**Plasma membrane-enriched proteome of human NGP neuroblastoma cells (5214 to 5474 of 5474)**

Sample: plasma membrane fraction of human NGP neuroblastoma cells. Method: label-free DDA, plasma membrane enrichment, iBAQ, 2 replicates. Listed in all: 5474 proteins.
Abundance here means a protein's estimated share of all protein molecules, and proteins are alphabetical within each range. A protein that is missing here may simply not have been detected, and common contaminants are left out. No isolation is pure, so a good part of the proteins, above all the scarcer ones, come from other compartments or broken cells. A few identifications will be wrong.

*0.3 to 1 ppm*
Alanine--tRNA ligase, mitochondrial (AARS2); Phospholipid-transporting ATPase ABCA1 (ABCA1); ATP-binding cassette sub-family A member 2 (ABCA2); Short/branched chain specific acyl-CoA dehydrogenase, mitochondrial (ACADSB); A disintegrin and metalloproteinase with thrombospondin motifs 1 (ADAMTS1); A disintegrin and metalloproteinase with thrombospondin motifs 13 (ADAMTS13); Adhesion G protein-coupled receptor A3 (ADGRA3); AF4/FMR2 family member 4 (AFF4); Cytosolic carboxypeptidase 1 (AGTPBP1); Protein ELYS (AHCTF1); A-kinase anchor protein 13 (AKAP13); A-kinase anchor protein 9 (AKAP9); RAC-beta serine/threonine-protein kinase (AKT2).
Ankyrin repeat and IBR domain-containing protein 1 (ANKIB1); Ankyrin repeat domain-containing protein 27 (ANKRD27); Adenomatous polyposis coli protein (APC); Brefeldin A-inhibited guanine nucleotide-exchange protein 3 (ARFGEF3); Rho GTPase-activating protein 29 (ARHGAP29); Rho guanine nucleotide exchange factor 10 (ARHGEF10); Rho guanine nucleotide exchange factor 28 (ARHGEF28); Rho guanine nucleotide exchange factor 40 (ARHGEF40); AT-rich interactive domain-containing protein 2 (ARID2); Astrotactin-2 (ASTN2); ATPase family AAA domain-containing protein 2 (ATAD2); Alpha-tubulin N-acetyltransferase 1 (ATAT1); UDP-GalNAc:beta-1,3-N-acetylgalactosaminyltransferase 1 (B3GALNT1).
BBSome complex member BBS1 (BBS1); Bridge-like lipid transfer protein family member 1 (BLTP1); Nucleosome-remodeling factor subunit BPTF (BPTF); Bromodomain-containing protein 2 (BRD2); TATA-binding protein-associated factor 172 (BTAF1); Complement C3 (C3); Voltage-dependent T-type calcium channel subunit alpha-1H (CACNA1H); Voltage-dependent L-type calcium channel subunit beta-3 (CACNB3); Calcitonin gene-related peptide 2 (CALCB); Calmodulin-regulated spectrin-associated protein 1 (CAMSAP1); Capping protein, Arp2/3 and myosin-I linker protein 2 (CARMIL2); Cadherin-6 (CDH6); Cyclin-dependent kinase 7 (CDK7).
Centromere-associated protein E (CENPE); Centrosomal protein of 120 kDa (CEP120); Centrosomal protein of 290 kDa (CEP290); Centrosomal protein of 85 kDa (CEP85); CAP-Gly domain-containing linker protein 3 (CLIP3); Connector enhancer of kinase suppressor of ras 2 (CNKSR2); Connector enhancer of kinase suppressor of ras 3 (CNKSR3/CNK3/IPCEF1); Metal transporter CNNM1 (CNNM1); Collagen alpha-1(XIV) chain (COL14A1); Collagen alpha-2(IV) chain (COL4A2); Procollagen galactosyltransferase 2 (COLGALT2); CREB-binding protein (CREBBP); Death-associated protein kinase 1 (DAPK1).
Deoxycytidylate deaminase (DCTD); Death-inducer obliterator 1 (DIDO1); Disks large-associated protein 4 (DLGAP4); DmX-like protein 2 (DMXL2); DnaJ homolog subfamily C member 1 (DNAJC1); Dynamin-binding protein (DNMBP); Dedicator of cytokinesis protein 9 (DOCK9); Probable C-mannosyltransferase DPY19L4 (DPY19L4); Ribonuclease 3 (DROSHA); Cell adhesion molecule DSCAML1 (DSCAML1); Protein ecdysoneless homolog (ECD); ER degradation-enhancing alpha-mannosidase-like protein 3 (EDEM3); Echinoderm microtubule-associated protein-like 3 (EML3).
E1A-binding protein p400 (EP400); General transcription and DNA repair factor IIH helicase subunit XPD (ERCC2); ERO1-like protein beta (ERO1B); ESF1 homolog (ESF1); Protocadherin Fat 4 (FAT4); F-box/LRR-repeat protein 4 (FBXL4); Focadhesin (FOCAD); Extracellular matrix organizing protein FRAS1 (FRAS1); Intron Large complex component GCFC2 (GCFC2); Growth hormone-regulated TBC protein 1 (GRTP1); Intracellular hyaluronan-binding protein 4 (HABP4); Histone deacetylase 4 (HDAC4); E3 ubiquitin-protein ligase HECTD1 (HECTD1).
Probable E3 ubiquitin-protein ligase HERC4 (HERC4); Protein HID1 (HID1); Homer protein homolog 1 (HOMER1); BLOC-2 complex member HPS5 (HPS5); Huntingtin (HTT); Interferon alpha/beta receptor 1 (IFNAR1); Protein turtle homolog B (IGSF9B); Scaffold protein ILK (ILK); Type II inositol 1,4,5-trisphosphate 5-phosphatase (INPP5B); Integrator complex subunit 1 (INTS1); Integrator complex subunit 4 (INTS4); Integrin beta-8 (ITGB8); KN motif and ankyrin repeat domain-containing protein 2 (KANK2).
KAT8 regulatory NSL complex subunit 1 (KANSL1); Kinesin-like protein KIF18B (KIF18B); Kinesin-like protein KIF22 (KIF22); L-2-hydroxyglutarate dehydrogenase, mitochondrial (L2HGDH); Inner nuclear membrane protein Man1 (LEMD3); Leukemia inhibitory factor receptor (LIFR); LIM and calponin homology domains-containing protein 1 (LIMCH1); Low-density lipoprotein receptor-related protein 11 (LRP11); Low-density lipoprotein receptor-related protein 12 (LRP12); Leucine zipper putative tumor suppressor 2 (LZTS2); Alpha-mannosidase 2x (MAN2A2); Microtubule-associated protein 1A (MAP1A); Dual specificity mitogen-activated protein kinase kinase 3 (MAP2K3).
Mitogen-activated protein kinase kinase kinase 20 (MAP3K20); Mitogen-activated protein kinase 9 (MAPK9); Meiosis regulator and mRNA stability factor 1 (MARF1); Serine/threonine-protein kinase MARK1 (MARK1); Myc-associated zinc finger protein (MAZ); Membrane-bound transcription factor site-1 protease (MBTPS1); Germinal-center associated nuclear protein (MCM3AP); Mediator of RNA polymerase II transcription subunit 12 (MED12); Mediator of RNA polymerase II transcription subunit 15 (MED15); Multiple epidermal growth factor-like domains protein 9 (MEGF9); Major facilitator superfamily domain-containing protein 6 (MFSD6); [F-actin]-monooxygenase MICAL3 (MICAL3); Misshapen-like kinase 1 (MINK1).
Muskelin (MKLN1); Adenylyltransferase and sulfurtransferase MOCS3 (MOCS3); Vacuolar fusion protein MON1 homolog A (MON1A); Large ribosomal subunit protein uL29m (MRPL47); Small ribosomal subunit protein uS2m (MRPS2); Phosphatidylinositol-3,5-bisphosphate 3-phosphatase MTMR3 (MTMR3); Phosphatidylinositol-3,5-bisphosphate 3-phosphatase MTMR4 (MTMR4); Poly(A) RNA polymerase, mitochondrial (MTPAP); Methionine synthase (MTR); Unconventional myosin-IXb (MYO9B); Nck-associated protein 5-like (NCKAP5L); Transcriptional repressor NF-X1 (NFX1); Glucocorticoid receptor (NR3C1).
Oxysterol-binding protein-related protein 5 (OSBPL5); Pericentrin (PCNT); Dual specificity calcium/calmodulin-dependent 3',5'-cyclic nucleotide phosphodiesterase 1C (PDE1C); High affinity cAMP-specific and IBMX-insensitive 3',5'-cyclic phosphodiesterase 8A (PDE8A); Pyruvate dehydrogenase protein X component, mitochondrial (PDHX); Phosphatase and actin regulator 4 (PHACTR4); Phosphatidylinositol 4-kinase beta (PI4KB); GPI ethanolamine phosphate transferase 1 (PIGN); Phosphatidylinositol 4,5-bisphosphate 3-kinase catalytic subunit alpha isoform (PIK3CA); Pleckstrin homology domain-containing family A member 5 (PLEKHA5); Serine/threonine-protein kinase PLK1 (PLK1); Procollagen-lysine,2-oxoglutarate 5-dioxygenase 2 (PLOD2); Mismatch repair endonuclease PMS2 (PMS2).
Paraneoplastic antigen Ma1 (PNMA1); DNA-directed RNA polymerase III subunit RPC6 (POLR3F); Nuclear envelope pore membrane protein POM 121 (POM121); Inositol hexakisphosphate and diphosphoinositol-pentakisphosphate kinase 1 (PPIP5K1); Protein phosphatase 1 regulatory subunit 15B (PPP1R15B); DNA primase large subunit (PRIM2); Serine/threonine-protein kinase D2 (PRKD2); Proline-rich protein 36 (PRR36); Receptor-type tyrosine-protein phosphatase U (PTPRU); Paxillin (PXN); Sulfhydryl oxidase 1 (QSOX1); Ras GTPase-activating protein 2 (RASA2); Ras and EF-hand domain-containing protein (RASEF).
Retinoblastoma-associated protein (RB1); RNA-binding protein 12B (RBM12B); Pseudouridylate synthase RPUSD2 (RPUSD2); RUN and FYVE domain-containing protein 2 (RUFY2); Splicing factor, arginine/serine-rich 19 (SCAF1); Sodium channel protein type 3 subunit alpha (SCN3A); Sentrin-specific protease 2 (SENP2); SEC14 domain and spectrin repeat-containing protein 1 (SESTD1); SH3 and PX domain-containing protein 2B (SH3PXD2B); SH3 and multiple ankyrin repeat domains protein 2 (SHANK2); E3 ubiquitin-protein ligase SHPRH (SHPRH); Solute carrier family 25 member 33 (SLC25A33); Mitochondrial nicotinamide adenine dinucleotide transporter SLC25A51 (SLC25A51).
SWI/SNF-related matrix-associated actin-dependent regulator of chromatin subfamily A member 1 (SMARCA1); Sorting nexin-14 (SNX14); Sorting nexin-19 (SNX19); Sorting nexin-8 (SNX8); Cytospin-B (SPECC1); 28S rRNA (uridine-N(3))-methyltransferase (SPOUT1); Sterol regulatory element-binding protein 1 (SREBF1); Protein phosphatase Slingshot homolog 2 (SSH2); Polycomb protein SUZ12 (SUZ12); KICSTOR complex protein SZT2 (SZT2); TBC domain-containing protein kinase-like protein (TBCK); Transcription factor 20 (TCF20); Ribosome quality control complex subunit TCF25 (TCF25).
T-complex protein 11-like protein 1 (TCP11L1); Tectonin beta-propeller repeat-containing protein 1 (TECPR1); Angiopoietin-1 receptor (TEK); THO complex subunit 5 (THOC5); Protein timeless homolog (TIMELESS); Transducin-like enhancer protein 4 (TLE4/TLE1); Meckelin (TMEM67); Torsin-3A (TOR3A); Apoptosis-stimulating of p53 protein 2 (TP53BP2); Quinone oxidoreductase PIG3 (TP53I3); TRAF-type zinc finger domain-containing protein 1 (TRAFD1); Thyrotropin-releasing hormone-degrading ectoenzyme (TRHDE); E3 ubiquitin-protein ligase TRIM36 (TRIM36).
Tetratricopeptide repeat protein 39C (TTC39C); Transcription termination factor 2 (TTF2); Gamma-tubulin complex component 6 (TUBGCP6); Terminal uridylyltransferase 4 (TUT4); Ubiquitin-protein ligase E3C (UBE3C); E3 ubiquitin-protein ligase UBR2 (UBR2); E3 ubiquitin-protein ligase UBR5 (UBR5); Protein unc-13 homolog B (UNC13B); Ubiquitin carboxyl-terminal hydrolase 33 (USP33); Ubiquitin carboxyl-terminal hydrolase 34 (USP34); Ubiquitin carboxyl-terminal hydrolase 54 (USP54); Ubiquitin carboxyl-terminal hydrolase 9Y (USP9Y); Protein virilizer homolog (VIRMA).
von Willebrand factor A domain-containing protein 5B2 (VWA5B2); WD repeat and HMG-box DNA-binding protein 1 (WDHD1); Palmitoyltransferase ZDHHC8 (ZDHHC8); Zinc finger C3H1 domain-containing protein (ZFC3H1); Zinc finger protein OZF (ZNF146/ZNF260); E3 ubiquitin-protein ligase ZNRF1 (ZNRF1); Zinc finger and SCAN domain-containing protein 12 (ZSCAN12); Protein zyg-11 homolog B (ZYG11B); Zinc finger ZZ-type and EF-hand domain-containing protein 1 (ZZEF1).

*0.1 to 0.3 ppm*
Glycogen debranching enzyme (AGL); Rho GTPase-activating protein 21 (ARHGAP21); Serine-protein kinase ATM (ATM); BAR/IMD domain-containing adapter protein 2-like 1 (BAIAP2L1); Biorientation of chromosomes in cell division protein 1-like 1 (BOD1L1); E3 ubiquitin-protein ligase CBL-B (CBLB); Cadherin EGF LAG seven-pass G-type receptor 2 (CELSR2); Centrosomal protein of 89 kDa (CEP89); Collagen alpha-6(VI) chain (COL6A6); ATP-dependent RNA helicase DDX19B (DDX19B); DENN domain-containing protein 4C (DENND4C); Auxilin (DNAJC6); Cytoplasmic dynein 2 heavy chain 1 (DYNC2H1); Echinoderm microtubule-associated protein-like 5 (EML5); Histone acetyltransferase p300 (EP300); Ectopic P granules protein 5 homolog (EPG5); DNA excision repair protein ERCC-6 (ERCC6); Formin-2 (FMN2); Inositol 1,4,5-trisphosphate-gated calcium channel ITPR3 (ITPR3).
Sickle tail protein homolog (KIAA1217); Uncharacterized protein KIAA1671 (KIAA1671); Kinesin-like protein KIF14 (KIF14); Kinesin-like protein KIF16B (KIF16B); Low-density lipoprotein receptor-related protein 1B (LRP1B); Leucine-rich repeat neuronal protein 2 (LRRN2); Microtubule cross-linking factor 1 (MTCL1); Myomegalin (PDE4DIP); Progesterone-induced-blocking factor 1 (PIBF1); GPI ethanolamine phosphate transferase 3, catalytic subunit (PIGO); DNA polymerase epsilon catalytic subunit A (POLE); Rap guanine nucleotide exchange factor 1 (RAPGEF1); Rap guanine nucleotide exchange factor 6 (RAPGEF6); AP-4 complex accessory subunit RUSC2 (RUSC2); VPS10 domain-containing receptor SorCS2 (SORCS2); TGF-beta-activated kinase 1 and MAP3K7-binding protein 2 (TAB2); Tumor necrosis factor receptor superfamily member 21 (TNFRSF21); Short transient receptor potential channel 4 (TRPC4); E3 ubiquitin-protein ligase UHRF1 (UHRF1).
Zinc finger FYVE domain-containing protein 9 (ZFYVE9).

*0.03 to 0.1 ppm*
Transcriptional regulator ATRX (ATRX); Cadherin EGF LAG seven-pass G-type receptor 3 (CELSR3); Mediator of RNA polymerase II transcription subunit 1 (MED1); Unconventional myosin-IXa (MYO9A).

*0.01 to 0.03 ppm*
Titin (TTN).